# Canis lupus SARNP (SAP domain containing ribonucleoprotein)

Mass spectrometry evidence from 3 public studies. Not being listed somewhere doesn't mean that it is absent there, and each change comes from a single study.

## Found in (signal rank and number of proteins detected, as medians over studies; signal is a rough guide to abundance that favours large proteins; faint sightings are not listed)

• endothelial colony-forming cells | no. 560 of 7200 (1 study)
• SI-6 cells (Canis lupus familiaris with Influenza A virus) | no. 620 of 1300 (1 study)
• MDCK cells (Canis lupus familiaris with Influenza A virus) | no. 650 of 1300 (1 study)

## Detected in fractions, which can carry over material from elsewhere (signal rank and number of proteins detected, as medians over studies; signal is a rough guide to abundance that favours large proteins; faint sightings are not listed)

• MDCK cells, extracellular vesicles | no. 200 of 780 (1 study)